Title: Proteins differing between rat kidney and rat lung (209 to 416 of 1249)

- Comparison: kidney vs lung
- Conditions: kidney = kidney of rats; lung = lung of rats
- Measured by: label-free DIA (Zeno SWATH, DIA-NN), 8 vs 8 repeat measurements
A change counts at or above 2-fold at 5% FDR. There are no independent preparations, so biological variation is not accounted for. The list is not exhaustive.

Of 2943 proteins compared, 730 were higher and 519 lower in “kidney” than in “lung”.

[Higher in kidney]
Cth (Cystathionine gamma-lyase): 25×, 8/8 agree; Aldh1l1 (Cytosolic 10-formyltetrahydrofolate dehydrogenase): 25×, 8/8 agree; Oxct1 (Succinyl-CoA:3-ketoacid coenzyme A transferase 1, mitochondrial): 24×, 8/8 agree; Aass (Alpha-aminoadipic semialdehyde synthase, mitochondrial): 24×, 8/8 agree; Dhtkd1 (2-oxoadipate dehydrogenase complex component E1): 24×, 8/8 agree; Nherf1 (Na(+)/H(+) exchange regulatory cofactor NHE-RF1): 23×, 8/8 agree; Bdh1 (D-beta-hydroxybutyrate dehydrogenase, mitochondrial): 23×, 8/8 agree; Cmbl (Carboxymethylenebutenolidase homolog): 22×, 8/8 agree.
Dcxr (L-xylulose reductase): 22×, 8/8 agree; Lactb2 (Endoribonuclease LACTB2): 22×, 8/8 agree; Fam151a (Protein FAM151A): 21×, 8/8 agree; Cycs (Cytochrome c, somatic): 20×, 8/8 agree; Ctsl (Procathepsin L): 20×, 8/8 agree; Tpmt (Thiopurine S-methyltransferase): 19×, 8/8 agree; Aspa (Aspartoacylase): 19×, 8/8 agree; Sfxn1 (Sideroflexin-1): 19×, 8/8 agree.
Akr7a2 (Aflatoxin B1 aldehyde reductase member 2): 19×, 8/8 agree; Aldh7a1 (Alpha-aminoadipic semialdehyde dehydrogenase): 19×, 8/8 agree; Bckdha (2-oxoisovalerate dehydrogenase subunit alpha, mitochondrial): 19×, 8/8 agree; Oat (Ornithine aminotransferase, mitochondrial): 19×, 8/8 agree; Q5U2Q3 (Ester hydrolase C11orf54 homolog): 19×, 8/8 agree; Oplah (5-oxoprolinase): 19×, 8/8 agree; Atp1a1 (Sodium/potassium-transporting ATPase subunit alpha-1): 18×, 8/8 agree; Suox (Sulfite oxidase, mitochondrial): 18×, 8/8 agree.
Ckmt1 (Creatine kinase U-type, mitochondrial): 18×, 8/8 agree; Aspdh (Aspartate dehydrogenase domain-containing protein): 18×, 8/8 agree; Msra (Mitochondrial peptide methionine sulfoxide reductase): 18×, 8/8 agree; Ca5b (Carbonic anhydrase 5B, mitochondrial): 17×, 8/8 agree; Bckdhb (2-oxoisovalerate dehydrogenase subunit beta, mitochondrial): 16×, 8/8 agree; Gsta2 (Glutathione S-transferase alpha-2): 16×, 8/8 agree; Cisd1 (CDGSH iron-sulfur domain-containing protein 1): 16×, 8/8 agree; Acox1 (Peroxisomal acyl-coenzyme A oxidase 1): 16×, 8/8 agree.
Cyp4a12 (Cytochrome P450 4A12): 16×, 8/8 agree; Anpep (Aminopeptidase N): 15×, 8/8 agree; Clybl (Citramalyl-CoA lyase, mitochondrial): 15×, 8/8 agree; Gk (Glycerol kinase): 15×, 8/8 agree; Akr1a1 (Aldo-keto reductase family 1 member A1): 15×, 8/8 agree; Sardh (Sarcosine dehydrogenase, mitochondrial): 15×, 8/8 agree; Fahd2a (Oxaloacetate tautomerase Fahd2a, mitochondrial): 15×, 8/8 agree; Dab2 (Disabled homolog 2): 14×, 8/8 agree.
Pccb (Propionyl-CoA carboxylase beta chain, mitochondrial): 14×, 8/8 agree; Ndufs6 (NADH dehydrogenase [ubiquinone] iron-sulfur protein 6, mitochondrial): 14×, 8/8 agree; Ak2 (Adenylate kinase 2, mitochondrial): 14×, 8/8 agree; Hsd11b2 (11-beta-hydroxysteroid dehydrogenase type 2): 13×, 8/8 agree; Lrpap1 (Alpha-2-macroglobulin receptor-associated protein): 13×, 8/8 agree; Ndufs4 (NADH dehydrogenase [ubiquinone] iron-sulfur protein 4, mitochondrial): 13×, 8/8 agree; Bsg (Basigin): 13×, 8/8 agree; Aifm1 (Apoptosis-inducing factor 1, mitochondrial): 13×, 8/8 agree.
Mccc2 (Methylcrotonoyl-CoA carboxylase beta chain, mitochondrial): 13×, 8/8 agree; Nit2 (Omega-amidase NIT2): 13×, 8/8 agree; Xylb (Xylulose kinase): 13×, 8/8 agree; Galm (Galactose mutarotase): 13×, 8/8 agree; Gcsh (Glycine cleavage system H protein, mitochondrial): 13×, 8/8 agree; Hmgcl (Hydroxymethylglutaryl-CoA lyase, mitochondrial): 13×, 8/8 agree; Mpc1 (Mitochondrial pyruvate carrier 1): 13×, 8/8 agree; Rmdn1 (Regulator of microtubule dynamics protein 1): 13×, 8/8 agree.
Ddah1 (N(G),N(G)-dimethylarginine dimethylaminohydrolase 1): 13×, 8/8 agree; Mccc1 (Methylcrotonoyl-CoA carboxylase subunit alpha, mitochondrial): 13×, 8/8 agree; Ddc (Aromatic-L-amino-acid decarboxylase): 13×, 8/8 agree; Gpd1 (Glycerol-3-phosphate dehydrogenase [NAD(+)], cytoplasmic): 13×, 8/8 agree; Cyp2d26 (Cytochrome P450 2D26): 13×, 8/8 agree; Ndufv2 (NADH dehydrogenase [ubiquinone] flavoprotein 2, mitochondrial): 13×, 8/8 agree; Ugt2b1 (UDP-glucuronosyltransferase 2B1): 13×, 8/8 agree; Ndufs1 (NADH-ubiquinone oxidoreductase 75 kDa subunit, mitochondrial): 12×, 8/8 agree.
Lgmn (Legumain): 12×, 8/8 agree; Mt-atp8 (ATP synthase F(0) complex subunit 8): 12×, 8/8 agree; Acadm (Medium-chain specific acyl-CoA dehydrogenase, mitochondrial): 12×, 8/8 agree; Fh (Fumarate hydratase, mitochondrial): 12×, 8/8 agree; Ndufa10 (NADH dehydrogenase [ubiquinone] 1 alpha subcomplex subunit 10, mitochondrial): 12×, 8/8 agree; Ugt1a1 (UDP-glucuronosyltransferase 1A1): 12×, 8/8 agree; Ndufs2 (NADH dehydrogenase [ubiquinone] iron-sulfur protein 2, mitochondrial): 12×, 8/8 agree; Hagh (Hydroxyacylglutathione hydrolase, mitochondrial): 12×, 8/8 agree.
Mt-nd5 (NADH-ubiquinone oxidoreductase chain 5): 12×, 8/8 agree; Sdha (Succinate dehydrogenase [ubiquinone] flavoprotein subunit, mitochondrial): 12×, 8/8 agree; Pecr (Peroxisomal trans-2-enoyl-CoA reductase): 12×, 8/8 agree; Asl (Argininosuccinate lyase): 12×, 8/8 agree.

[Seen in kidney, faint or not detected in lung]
Sgk2 (Serine/threonine-protein kinase Sgk2): 8/8 replicates; Slco1a4 (Solute carrier organic anion transporter family member 1A4): 8/8 replicates; Trpv4 (Transient receptor potential cation channel subfamily V member 4): 8/8 replicates; Slc22a12 (Solute carrier family 22 member 12): 8/8 replicates; Pak1 (Serine/threonine-protein kinase PAK 1): 8/8 replicates; Slc9a3 (Sodium/hydrogen exchanger 3): 8/8 replicates; Aldh1b1 (Aldehyde dehydrogenase X, mitochondrial): 8/8 replicates; Slc1a1 (Excitatory amino acid transporter 3): 8/8 replicates; Kif27 (Kinesin-like protein KIF27): 8/8 replicates; Mrpl23 (Large ribosomal subunit protein uL23m): 8/8 replicates; Lgals2 (Galectin-2): 8/8 replicates; P81828 (Urinary protein 2): 7/8 replicates.
P33monox (Putative monooxygenase p33MONOX): 8/8 replicates; Crabp1 (Cellular retinoic acid-binding protein 1): 8/8 replicates; Scamp5 (Secretory carrier-associated membrane protein 5): 8/8 replicates; Coq4 (Ubiquinone biosynthesis protein COQ4 homolog, mitochondrial): 8/8 replicates; Hnf4a (Hepatocyte nuclear factor 4-alpha): 8/8 replicates; Abhd1 (Protein ABHD1): 8/8 replicates; Sult2b1 (Sulfotransferase 2B1): 8/8 replicates; Gpm6a (Neuronal membrane glycoprotein M6-a): 8/8 replicates; Cdh6 (Cadherin-6): 8/8 replicates; Spp1 (Osteopontin): 8/8 replicates; Egf (Pro-epidermal growth factor): 8/8 replicates; Abca2 (ATP-binding cassette sub-family A member 2): 8/8 replicates.
Clcnkb (Chloride channel protein ClC-Kb): 8/8 replicates; Sfxn5 (Sideroflexin-5): 8/8 replicates; Chchd4 (Mitochondrial intermembrane space import and assembly protein 40): 8/8 replicates; Ncam1 (Neural cell adhesion molecule 1): 8/8 replicates; Pacsin1 (Protein kinase C and casein kinase substrate in neurons protein 1): 8/8 replicates; Acbd4 (Acyl-CoA-binding domain-containing protein 4): 8/8 replicates; Slc34a3 (Sodium-dependent phosphate transport protein 2C): 8/8 replicates; Ndufaf6 (NADH dehydrogenase (ubiquinone) complex I, assembly factor 6): 8/8 replicates; Mtfr1l (Mitochondrial fission regulator 1-like): 7/8 replicates; Atp6v0d2 (V-type proton ATPase subunit d 2): 8/8 replicates; Pex11a (Peroxisomal membrane protein 11A): 7/8 replicates; Xpnpep3 (Xaa-Pro aminopeptidase 3): 8/8 replicates.
Timm10b (Mitochondrial import inner membrane translocase subunit Tim10 B): 8/8 replicates; Abhd10 (Palmitoyl-protein thioesterase ABHD10, mitochondrial): 8/8 replicates; Gfer (FAD-linked sulfhydryl oxidase ALR): 7/8 replicates; Acot12 (Acetyl-coenzyme A thioesterase): 8/8 replicates; Nadsyn1 (Glutamine-dependent NAD(+) synthetase): 8/8 replicates; Cyp4a10 (Cytochrome P450 4A10): 7/8 replicates; Lyrm9 (LYR motif-containing protein 9): 8/8 replicates; Slc15a1 (Solute carrier family 15 member 1): 8/8 replicates; Lias (Lipoyl synthase, mitochondrial): 7/8 replicates; Lzts3 (Leucine zipper putative tumor suppressor 3): 8/8 replicates; Alas1 (5-aminolevulinate synthase, non-specific, mitochondrial): 8/8 replicates; Fbxl15 (F-box/LRR-repeat protein 15): 7/8 replicates.
Habp4 (Intracellular hyaluronan-binding protein 4): 8/8 replicates; Kcnj10 (ATP-sensitive inward rectifier potassium channel 10): 8/8 replicates; Tcaim (T-cell activation inhibitor, mitochondrial): 7/8 replicates; Pnpla7 (Patatin-like phospholipase domain-containing protein 7): 7/8 replicates; Qrsl1 (Glutamyl-tRNA(Gln) amidotransferase subunit A, mitochondrial): 8/8 replicates; Ren1 (Renin): 8/8 replicates; Mt2 (Metallothionein-2): 8/8 replicates; Slc67a1 (Solute carrier family 22 member 18): 7/8 replicates; Nubp1 (Cytosolic Fe-S cluster assembly factor NUBP1): 8/8 replicates.

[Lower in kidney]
Impdh1 (Inosine-5'-monophosphate dehydrogenase 1): 8.9×, 2/2 agree; Kifbp (KIF-binding protein): 8.8×, 7/7 agree; Rab27b (Ras-related protein Rab-27B): 8.7×, 3/3 agree; Cd9 (CD9 antigen): 8.7×, 8/8 agree; Gnb4 (Guanine nucleotide-binding protein subunit beta-4): 8.6×, 2/2 agree; Rgcc (Regulator of cell cycle RGCC): 8.6×, 7/7 agree; Tap2 (Antigen peptide transporter 2): 8.4×, 4/4 agree; Tmem109 (Voltage-gated monoatomic cation channel TMEM109): 8.3×, 8/8 agree; Crip2 (Cysteine-rich protein 2): 8.2×, 8/8 agree.
Marcks (Myristoylated alanine-rich C-kinase substrate): 8.1×, 8/8 agree; Des (Desmin): 8.1×, 8/8 agree; Cyp2c11 (Cytochrome P450 2C11): 7.9×, 6/6 agree; Dpysl2 (Dihydropyrimidinase-related protein 2): 7.8×, 8/8 agree; Ccdc33 (Coiled-coil domain-containing protein 33): 7.7×, 5/5 agree; Lyn (Tyrosine-protein kinase Lyn): 7.6×, 8/8 agree; Prkar2b (cAMP-dependent protein kinase type II-beta regulatory subunit): 7.6×, 7/7 agree; Epn2 (Epsin-2): 7.6×, 7/7 agree; Gucy1a1 (Guanylate cyclase soluble subunit alpha-1): 7.6×, 8/8 agree.
Gucy1b1 (Guanylate cyclase soluble subunit beta-1): 7.5×, 8/8 agree; Myo1b (Unconventional myosin-Ib): 7.5×, 8/8 agree; Cd48 (CD48 antigen): 7.3×, 8/8 agree; Akr1c15 (Aldo-keto reductase family 1 member C15): 7.2×, 8/8 agree; Ryr1 (Ryanodine receptor 1): 7.1×, 3/3 agree; Nexn (Nexilin): 7.1×, 8/8 agree; Slc44a2 (Choline transporter-like protein 2): 7×, 7/7 agree; Kank2 (KN motif and ankyrin repeat domain-containing protein 2): 6.9×, 8/8 agree; Bcam (Basal cell adhesion molecule): 6.9×, 8/8 agree.
Clec2d11 (C-type lectin domain family 2 member D11): 6.9×, 4/4 agree; Ceacam1 (Cell adhesion molecule CEACAM1): 6.8×, 8/8 agree; Cspg4 (Chondroitin sulfate proteoglycan 4): 6.8×, 8/8 agree; Irgm (Immunity-related GTPase family M protein): 6.6×, 8/8 agree; Sarg (Specifically androgen-regulated gene protein): 6.6×, 8/8 agree; Plcb4 (1-phosphatidylinositol 4,5-bisphosphate phosphodiesterase beta-4): 6.5×, 8/8 agree; Myl1 (Myosin light chain 1/3, skeletal muscle isoform): 6.5×, 5/5 agree; Alcam (CD166 antigen): 6.4×, 8/8 agree; Synpo2 (Synaptopodin-2): 6.3×, 5/5 agree.
Psmb10 (Proteasome subunit beta type-10): 6.1×, 8/8 agree; Specc1l (Cytospin-A): 5.8×, 8/8 agree; Niban2 (Protein Niban 2): 5.8×, 8/8 agree; Gja1 (Gap junction alpha-1 protein): 5.7×, 3/3 agree; Myl11 (Myosin regulatory light chain 11): 5.7×, 3/3 agree; Eml1 (Echinoderm microtubule-associated protein-like 1): 5.7×, 8/8 agree; Sycp1 (Synaptonemal complex protein 1): 5.7×, 2/2 agree; Capn2 (Calpain-2 catalytic subunit): 5.6×, 8/8 agree; Krt7 (Keratin, type II cytoskeletal 7): 5.6×, 8/8 agree.
Pecam1 (Platelet endothelial cell adhesion molecule): 5.6×, 8/8 agree; Esyt1 (Extended synaptotagmin-1): 5.5×, 8/8 agree; Krt19 (Keratin, type I cytoskeletal 19): 5.5×, 8/8 agree; Ca1 (Carbonic anhydrase 1): 5.5×, 8/8 agree; Col3a1 (Collagen alpha-1(III) chain): 5.5×, 4/4 agree; Ptprc (Receptor-type tyrosine-protein phosphatase C): 5.5×, 8/8 agree; Ca4 (Carbonic anhydrase 4): 5.4×, 8/8 agree; RT1-Aw2 (Class I histocompatibility antigen, Non-RT1.A alpha-1 chain): 5.3×, 8/8 agree; Entpd1 (Ectonucleoside triphosphate diphosphohydrolase 1): 5.3×, 8/8 agree.
Plcd1 (1-phosphatidylinositol 4,5-bisphosphate phosphodiesterase delta-1): 5.2×, 5/5 agree; Hba1 (Hemoglobin subunit alpha-1/2): 5.2×, 8/8 agree; Mfge8 (Lactadherin): 5.2×, 8/8 agree; Lpcat3 (Lysophospholipid acyltransferase 5): 5.2×, 8/8 agree; Acly (ATP-citrate synthase): 5.2×, 8/8 agree; Casp1 (Caspase-1): 5.1×, 7/7 agree; Slc4a1 (Band 3 anion transport protein): 5.1×, 8/8 agree; Septin5 (Septin-5): 5.1×, 8/8 agree; Vim (Vimentin): 5×, 8/8 agree.
Colec12 (Collectin-12): 5×, 2/2 agree; Sult1b1 (Sulfotransferase 1B1): 5×, 8/8 agree; Baat (Bile acid-CoA:amino acid N-acyltransferase): 5×, 5/5 agree; Gyg1 (Glycogenin-1): 5×, 8/8 agree; Plec (Plectin): 4.9×, 8/8 agree; Gbp2 (Guanylate-binding protein 2): 4.9×, 8/8 agree; Camk2g (Calcium/calmodulin-dependent protein kinase type II subunit gamma): 4.9×, 8/8 agree; Akr1c9 (3-alpha-hydroxysteroid dehydrogenase): 4.8×, 4/5 agree; Myh11 (Myosin-11): 4.8×, 8/8 agree.
Celf2 (CUGBP Elav-like family member 2): 4.7×, 7/7 agree; Arhgef1 (Rho guanine nucleotide exchange factor 1): 4.7×, 8/8 agree; Tmem43 (Transmembrane protein 43): 4.7×, 8/8 agree.